== PLCG2 (1-phosphatidylinositol 4,5-bisphosphate phosphodiesterase gamma-2), Homo sapiens (entries 1 to 214 of 428) ==

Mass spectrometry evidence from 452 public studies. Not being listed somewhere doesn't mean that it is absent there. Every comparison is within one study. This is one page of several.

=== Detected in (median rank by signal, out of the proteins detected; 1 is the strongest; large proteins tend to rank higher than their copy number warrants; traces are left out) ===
  OCI-Ly1 cells	no. 93 of 7900 (1 study)
  lymphoblastoid cells	no. 64 of 3600 (2 studies, 42 to 86)
  cardiac organoids	no. 110 of 6600 (1 study)
  B-ALL cells	no. 100 of 1800 (1 study)
  THP-1 macrophages (Homo sapiens with Vaccinia virus)	no. 210 of 7200 (1 study)
  T2 cells	no. 200 of 4700 (1 study)
  KBM-7 cells	no. 360 of 7500 (1 study)
  JeKo-1 cells	no. 310 of 5500 (1 study)
  peripheral blood mononuclear cells	no. 350 of 5900 (5 studies, 200 to 1900)
  Burkitt lymphoma tumor	no. 320 of 4900 (1 study)
  TEX cells	no. 380 of 6800 (1 study)
  RC-K8 cells	no. 410 of 7800 (1 study)
  NALM-6 cells	no. 440 of 8100 (1 study)
  B cells	no. 280 of 2900 (3 studies, 54 to 510)
  chronic lymphocytic leukemia cells	no. 360 of 3800 (3 studies, 150 to 540)
  Ramos cells	no. 400 of 4500 (5 studies, 82 to 730)
  skin-derived mast cells	no. 410 of 4100 (1 study)
  HMy2.C1R cells	no. 580 of 7700 (1 study)
  pleura	no. 530 of 5500 (1 study)
  neutrophils	no. 400 of 3100 (4 studies, 200 to 710)
  naive B cells	no. 460 of 3300 (2 studies, 290 to 640)
  glomeruli	no. 360 of 1900 (3 studies, 260 to 1200)
  SD-1 cells	no. 650 of 5700 (1 study)
  decidua	no. 380 of 1900 (1 study)
  low-density neutrophils	no. 510 of 3200 (1 study)
  C1R cells	no. 420 of 2200 (1 study)
  blood neutrophils	no. 560 of 3500 (10 studies, middle half 270 to 670)
  adipose tissue mast cells	no. 550 of 3000 (1 study)
  NB4 cells	no. 700 of 4900 (2 studies, 320 to 1100)
  glomerulus	no. 560 of 2900 (2 studies, 210 to 900)
  nasal mucosa	no. 650 of 4000 (1 study)
  oocytes	no. 460 of 1900 (1 study)
  SKM-1 cells	no. 820 of 6000 (1 study)
  kidney tubulointerstitium	no. 900 of 6800 (1 study)
  intermediate monocytes	no. 710 of 4100 (1 study)
  U1 cells (Homo sapiens with Human immunodeficiency virus 1)	no. 910 of 6400 (1 study)
  bone marrow plasma cells	no. 800 of 4900 (2 studies, 200 to 1400)
  OCI-AML2 cells	no. 830 of 5200 (2 studies, 730 to 930)
  skin mast cells	no. 620 of 2900 (1 study)
  platelets	no. 690 of 3300 (6 studies, 550 to 1100)
  blood platelets	no. 620 of 2600 (4 studies, 510 to 1200)
  THP-1 cells (Homo sapiens with Semliki Forest virus)	no. 880 of 4900 (1 study)
  CD34+ hematopoietic stem/progenitor cells	no. 1100 of 7000 (1 study)
  MDA-MB-468 cells	no. 940 of 5400 (4 studies, 730 to 1600)
  monocyte-derived dendritic cells	no. 610 of 2100 (1 study)
  melanoma	no. 1200 of 7300 (1 study)
  AMO-1 cells	no. 1000 of 5300 (1 study)
  bronchoalveolar lavage fluid	no. 960 of 4600 (1 study)
  RS4;11 cells	no. 1100 of 5800 (1 study)
  synovial membrane	no. 1200 of 7000 (1 study)
  tonsil	no. 890 of 3600 (2 studies, 700 to 1100)
  THP-1 macrophages	no. 1100 of 4800 (8 studies, middle half 890 to 1800)
  sputum	no. 790 of 2600 (1 study)
  THP-1 cells	no. 1000 of 4400 (19 studies, middle half 810 to 1300)
  circulating osteoprogenitor cells	no. 840 of 2900 (1 study)
  mature monocyte-derived dendritic cells (Homo sapiens with human herpesvirus 1)	no. 960 of 3800 (1 study)
  macrophages	no. 960 of 3600 (2 studies, 750 to 1200)
  iPSC-derived macrophages	no. 1100 of 4500 (4 studies, 960 to 1200)
  AML blasts	no. 1200 of 5800 (2 studies, 1100 to 1400)
  iPSC-derived microglia	no. 1100 of 4800 (4 studies, 140 to 1400)
  OSU-CLL cells	no. 480 of 840 (1 study)
  microglia	no. 1400 of 7200 (1 study)
  2-cell embryo	no. 1300 of 6100 (1 study)
  monocyte-derived mature dendritic cells (Homo sapiens with Human alphaherpesvirus 2)	no. 1100 of 3900 (1 study)
  pancreatic tumor	no. 1500 of 7600 (3 studies, 1500 to 2000)
  monocyte-derived mature dendritic cells (Homo sapiens with Human alphaherpesvirus 1)	no. 1100 of 3900 (1 study)
  monocytes (Homo sapiens with Zika virus)	no. 930 of 2800 (1 study)
  Kasumi-1 cells	no. 1200 of 4500 (3 studies, 620 to 1400)
  mature monocyte-derived dendritic cells (Homo sapiens with human herpesvirus 2)	no. 1100 of 3800 (1 study)
  peripheral blood leukemia cells	no. 1300 of 5600 (3 studies, 1200 to 1600)
  bone marrow leukemic blasts	no. 830 of 2200 (1 study)
  endothelial colony forming cells	no. 1600 of 8300 (1 study)
  LP-1 cells	no. 1600 of 8100 (1 study)
  mature monocyte-derived dendritic cells	no. 1100 of 3800 (1 study)
  peripheral blood leukocytes	no. 1200 of 4100 (1 study)
  ML-2 cells	no. 1400 of 5800 (1 study)
  germinal vesicle oocytes	no. 1400 of 6000 (1 study)
  SEM cells	no. 1600 of 8100 (1 study)
  EOL-1 cells	no. 1400 of 5900 (1 study)
  monocyte-derived mature dendritic cells	no. 1200 of 3900 (1 study)
  monocyte-derived macrophages	no. 1300 of 4300 (9 studies, middle half 980 to 2000)
  gingival crevicular fluid (Homo sapiens with microbial community)	no. 950 of 2500 (1 study)
  U937 cells	no. 1400 of 5400 (6 studies, 220 to 1700)
  PLB-985 cells	no. 1500 of 5900 (1 study)
  OCI-AML5 cells	no. 1500 of 5900 (1 study)
  HL-60 cells	no. 1400 of 5500 (4 studies, 600 to 2300)
  PL-21 cells	no. 1500 of 5700 (1 study)
  kidney cortex	no. 1100 of 3100 (3 studies, 590 to 1600)
  KMS-34 cells	no. 1400 of 4700 (1 study)
  3D bone model	no. 1200 of 3300 (1 study)
  kidney	no. 1300 of 3900 (5 studies, 620 to 1900)
  liver sinusoidal endothelial cells	no. 1800 of 6800 (1 study)
  THP-1 cells (Homo sapiens with Mycobacterium marinum)	no. 1200 of 3100 (1 study)
  LOUCY cells	no. 1300 of 3600 (1 study)
  peripheral blood AML blasts	no. 1600 of 5500 (1 study)
  AML cells	no. 1700 of 5800 (4 studies, 390 to 2600)
  pelvis	no. 1600 of 5400 (1 study)
  spleen	no. 1300 of 3200 (1 study)
  leukemic stem/progenitor cells	no. 2000 of 7800 (1 study)
  vertebra	no. 1700 of 5700 (1 study)
  KG-1 cells	no. 1800 of 6000 (1 study)
  head and neck squamous cell carcinoma tumor	no. 2200 of 9200 (1 study)
  monocytes	no. 1300 of 2900 (4 studies, 860 to 1500)
  enteroids	no. 1900 of 6300 (1 study)
  SIG-M5 cells	no. 1800 of 5800 (1 study)
  mobilized peripheral blood CD34+ cells	no. 2200 of 8300 (1 study)
  kidney tubules	no. 1700 of 5000 (1 study)
  JJN-3 cells	no. 2300 of 8400 (1 study)
  MV4-11 cells	no. 2000 of 6300 (6 studies, 830 to 2900)
  colon	no. 1600 of 4400 (7 studies, 490 to 2900)
  hepatocyte spheroids	no. 1500 of 3700 (1 study)
  mural thrombus	no. 1100 of 1700 (1 study)
  MUTZ-3 cells	no. 1600 of 4200 (1 study)
  intervertebral disc (Homo sapiens with Mycobacterium tuberculosis)	no. 960 of 1400 (1 study)
  breast tumor	no. 2000 of 5800 (2 studies, 1500 to 2400)
  intestine	no. 1300 of 2600 (1 study)
  colon mucosa	no. 1800 of 4900 (1 study)
  lung	no. 2200 of 7300 (4 studies, 1100 to 2800)
  hepatocytes	no. 1700 of 4100 (3 studies, 1500 to 2200)
  Mono-Mac-6 cells	no. 2100 of 6000 (1 study)
  hESC-derived organoids	no. 2400 of 7200 (1 study)
  MOLM-13 cells	no. 2500 of 7600 (2 studies, 1600 to 3400)
  HEL92.1.7 cells	no. 2200 of 5800 (1 study)
  pelvis bone marrow	no. 2200 of 5500 (1 study)
  skin	no. 2100 of 5000 (4 studies, 1100 to 3500)
  intestinal epithelial cell monolayers	no. 2200 of 5500 (1 study)
  vertebra bone marrow	no. 2200 of 5400 (1 study)
  intestinal organoid monolayers (Homo sapiens with microbial community)	no. 2400 of 6300 (1 study)
  MM.1S cells	no. 2300 of 5900 (7 studies, 800 to 3400)
  skull	no. 2000 of 4200 (2 studies, 1900 to 2100)
  skull bone marrow	no. 2000 of 4300 (1 study)
  metastatic pancreatic ductal adenocarcinoma tumor	no. 2600 of 7000 (1 study)
  HFFF-TERT fibroblasts (Homo sapiens with Human betaherpesvirus 5)	no. 2800 of 7800 (1 study)
  OCI-AML3 cells	no. 2300 of 5200 (2 studies, 1600 to 2900)
  acute myeloid leukemia cells	no. 2100 of 4300 (1 study)
  tumor	no. 2500 of 6200 (1 study)
  articular chondrocytes	no. 2800 of 7200 (1 study)
  NCI-H929 cells	no. 3000 of 8500 (1 study)
  mammary epithelial and breast cancer cell lines	no. 2200 of 4300 (1 study)
  pancreatic neuroendocrine neoplasm	no. 2800 of 7000 (1 study)
  lymphoma cell lines	no. 3200 of 9100 (1 study)
  dermal microvascular endothelial cells	no. 2700 of 6700 (2 studies, 1500 to 3900)
  cultured cancer cells	no. 3100 of 8300 (1 study)
  liver	no. 2400 of 5000 (10 studies, middle half 2000 to 2900)
  MM6 cells	no. 2600 of 5900 (1 study)
  Panc 10.05 cells	no. 2500 of 5500 (1 study)
  ME-1 cells	no. 2600 of 5800 (1 study)
  breast	no. 2900 of 6600 (2 studies, 1900 to 3800)
  IGROV1 cells	no. 2500 of 5200 (1 study)
  low-grade serous ovarian carcinoma cell lines	no. 2600 of 5500 (1 study)
  CD34+ bone marrow cells	no. 2300 of 4100 (1 study)
  SW480 cells	no. 3100 of 7200 (2 studies, 2700 to 3400)
  Jurkat cells	no. 3200 of 7500 (9 studies, middle half 2300 to 4000)
  carotid atherosclerotic plaque	no. 2400 of 4400 (1 study)
  lung tumor	no. 2800 of 5700 (4 studies, 1000 to 4300)
  cardiac endothelial cells	no. 3400 of 8400 (1 study)
  HCT116 cells	no. 3000 of 6300 (21 studies, middle half 2100 to 3300)
  ileum	no. 2200 of 3500 (1 study)
  pancreatic stroma	no. 2800 of 5300 (1 study)
  T cells	no. 2400 of 3900 (2 studies, 1700 to 3000)
  RPMI-8226 cells	no. 3000 of 6200 (2 studies, 2100 to 3900)
  jejunal mucosa	no. 3100 of 6400 (1 study)
  MCF-7 cells	no. 3100 of 6600 (13 studies, middle half 2700 to 4600)
  jejunal enterocytes	no. 3000 of 6200 (1 study)
  urothelial cells	no. 3400 of 7500 (1 study)
  urothelial cells (Homo sapiens with BK polyomavirus)	no. 3400 of 7500 (1 study)
  KURAMOCHI cells	no. 2800 of 5100 (1 study)
  pancreas	no. 3100 of 6300 (2 studies)
  T47D cells	no. 3300 of 6900 (1 study)
  esophagus	no. 3100 of 5900 (2 studies, 2500 to 3600)
  blood outgrowth endothelial cells	no. 3600 of 8300 (1 study)
  SET-2 cells	no. 3100 of 5900 (1 study)
  blastocyst	no. 3100 of 5800 (1 study)
  dermal lymphatic endothelial cells	no. 2800 of 4600 (1 study)
  ovarian carcinoma	no. 2700 of 4400 (1 study)
  HUVEC	no. 3600 of 7500 (2 studies, 3200 to 4000)
  A431 cells	no. 2700 of 4400 (1 study)
  aortic endothelial cells	no. 3300 of 6100 (2 studies, 2500 to 4100)
  tumor-associated macrophages	no. 2900 of 4700 (2 studies, 1000 to 4700)
  OPM-2 cells	no. 3800 of 8100 (1 study)
  Flp-In 293 cells	no. 3700 of 7700 (1 study)
  Ishikawa cells	no. 3500 of 6800 (1 study)
  kidney organoids	no. 2800 of 4200 (1 study)
  jejunal enteroids	no. 3500 of 6700 (1 study)
  occipital artery	no. 2800 of 4200 (1 study)
  oral squamous cell carcinoma	no. 2900 of 4600 (1 study)
  ovarian tumor	no. 3700 of 7300 (3 studies, 2600 to 5000)
  HAP1 cells	no. 3800 of 7600 (5 studies, 1300 to 5900)
  umbilical vein endothelial cells	no. 3400 of 5900 (2 studies, 3200 to 3500)
  K562 cells	no. 3700 of 7100 (10 studies, middle half 3300 to 4400)
  SW1990 cells	no. 3700 of 7000 (1 study)
  colorectal tumor	no. 3500 of 6100 (3 studies, 1700 to 3600)
  1321N1 cells	no. 4600 of 11000 (1 study)
  LS180 cells	no. 4600 of 11000 (1 study)
  adrenal gland	no. 3700 of 6900 (2 studies, 2900 to 4500)
  liver metastasis	no. 3800 of 7000 (1 study)
  exocrine pancreas parenchyma	no. 3500 of 5900 (1 study)
  kidney endothelial cells	no. 4300 of 8500 (1 study)
  RD cells	no. 4100 of 7700 (2 studies, 3300 to 4800)
  liver spheroids	no. 3600 of 5900 (1 study)
  craniopharyngioma	no. 3400 of 5300 (1 study)
  colon goblet cells	no. 3800 of 6800 (1 study)
  NCI-H2030 cells	no. 3500 of 5600 (2 studies, 3200 to 3800)
  HepG2 cells	no. 3800 of 6400 (2 studies, 3200 to 4500)
  HEK293T cells	no. 4100 of 7300 (15 studies, middle half 3200 to 4700)
  brain	no. 3400 of 5100 (1 study)
  SKOV3-IP1 cells	no. 3800 of 6300 (1 study)
  liver endothelial cells	no. 4400 of 8400 (1 study)
  HUVEC-CS cells	no. 3700 of 5900 (1 study)
  RKO cells	no. 4100 of 7100 (4 studies, 3300 to 4800)
  A549 cells	no. 4200 of 7500 (7 studies, 2000 to 6100)
  OVSAHO cells	no. 3500 of 5000 (1 study)
  MDA-MB-231 cells	no. 4400 of 8200 (6 studies, 3000 to 6500)
  CD8+ CAR-T cells	no. 3900 of 6400 (1 study)